**Proteins from Saccharomyces cerevisiae extracts binding a telomeric DNA bait versus a control DNA bait**

Biotinylated concatemers of a yeast telomere-like repeat, or of an unrelated control sequence, were immobilised on streptavidin beads and incubated with soluble protein extracts from wild-type budding yeast. Bound proteins were compared by label-free mass spectrometry. This is an in vitro binding assay: proteins from a whole-cell lysate meet naked, largely double-stranded DNA, so binding here does not by itself show that a protein sits at telomeres in the cell.

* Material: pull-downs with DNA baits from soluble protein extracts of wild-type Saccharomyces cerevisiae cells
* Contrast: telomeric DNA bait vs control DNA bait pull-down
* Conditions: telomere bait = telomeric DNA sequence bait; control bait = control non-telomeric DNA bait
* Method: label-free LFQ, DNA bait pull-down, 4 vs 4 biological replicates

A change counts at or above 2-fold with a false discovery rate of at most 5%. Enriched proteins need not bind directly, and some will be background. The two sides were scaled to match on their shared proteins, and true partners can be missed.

Of 1273 proteins compared, 86 were enriched.

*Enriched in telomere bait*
YPR022C: 120×, 4/4 agree; RQT4: 86×, 4/4 agree; SLH1: 42×, 4/4 agree; RAP1: 41×, 4/4 agree; MSC6: 36×, 4/4 agree; CBP2: 32×, 4/4 agree; IMD2: 24×, 4/4 agree; BCK1: 24×, 4/4 agree; SEG1: 23×, 4/4 agree; MGM101: 22×, 4/4 agree; ECM32: 19×, 4/4 agree; CUE3: 17×, 4/4 agree; IMD4: 13×, 4/4 agree; DBP10: 13×, 4/4 agree; IMD3: 12×, 4/4 agree; RFA1: 12×, 4/4 agree; RAI1: 11×, 4/4 agree; NAM7: 10×, 4/4 agree; RAT1: 10×, 4/4 agree; RRP6: 8.4×, 4/4 agree; SAC7: 8.3×, 4/4 agree; SUB1: 7.9×, 4/4 agree; SPP41: 7.4×, 4/4 agree; NOP4: 7.3×, 4/4 agree; SEN1: 6.2×, 4/4 agree.
DBP2: 6.1×, 4/4 agree; YJL225C/YIL177C: 6×, 4/4 agree; HEK2: 5.9×, 4/4 agree; MET4: 5.6×, 4/4 agree; TRI1: 5.6×, 4/4 agree; MSS116: 4.9×, 4/4 agree; POL2: 4.7×, 4/4 agree; MRD1: 4.6×, 4/4 agree; XRN1: 4.5×, 4/4 agree; VPS72: 4.3×, 4/4 agree; PHO4: 4.3×, 4/4 agree; RCL1: 4.1×, 4/4 agree; RRP5: 3.9×, 4/4 agree; SWC3: 3.6×, 4/4 agree; ESF1: 3.6×, 4/4 agree; YRA2: 3.6×, 4/4 agree; YRA1: 3.6×, 4/4 agree; TIF4632: 3.5×, 4/4 agree; DBP9: 3.5×, 4/4 agree; AFT2: 3.3×, 4/4 agree; BMS1: 3.3×, 4/4 agree; RPO31: 3.3×, 4/4 agree; NPL3: 3.3×, 4/4 agree; TY1B-PR1: 3.1×, 4/4 agree; NOP53: 3.1×, 4/4 agree.
TY1B-MR2: 2.9×, 4/4 agree; UAF30: 2.7×, 4/4 agree; INO80: 2.7×, 4/4 agree; SBP1: 2.6×, 4/4 agree; CKB2: 2.6×, 4/4 agree; ABF2: 2.6×, 4/4 agree; RRN5: 2.5×, 4/4 agree; CMR1: 2.5×, 4/4 agree; MAK21: 2.4×, 4/4 agree; NOP13: 2.4×, 4/4 agree; RSC4: 2.4×, 4/4 agree; TIF4631: 2.4×, 4/4 agree; ECM16: 2.3×, 4/4 agree; NSR1: 2.2×, 4/4 agree; MSH6: 2.2×, 4/4 agree; CKA1: 2.2×, 4/4 agree; ROK1: 2.1×, 4/4 agree; DED1: 2.1×, 4/4 agree; HRB1: 2.1×, 4/4 agree; RRP3: 2.1×, 4/4 agree; STH1: 2.1×, 4/4 agree; SPT15: 2.1×, 4/4 agree; MDJ1: 2.1×, 4/4 agree; CKA2: 2×, 4/4 agree; RSC8: 2×, 4/4 agree.
RET1: 2×, 4/4 agree; IXR1: 2×, 4/4 agree.

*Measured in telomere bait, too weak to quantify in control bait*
SLD7: 4/4 replicates; AFT1: 4/4 replicates; MSC3: 4/4 replicates; PAM1: 4/4 replicates; MIG2: 4/4 replicates; SRS2: 4/4 replicates; DNA2: 4/4 replicates; CSL4: 4/4 replicates; TFC3: 4/4 replicates.

Rap1, the main double-stranded telomere-binding protein of budding yeast, is strongly enriched, which supports the assay. Much of the enriched set consists of RNA helicases and RNA-processing enzymes such as Rat1, Rrp6, Sen1, Dbp2 and Nam7, along with replication protein A (Rfa1) and the Y' element helicase. Mitochondrial DNA-binding proteins such as Mgm101 and Abf2 also bind the bait in the lysate, which likely reflects binding in vitro rather than telomere localisation.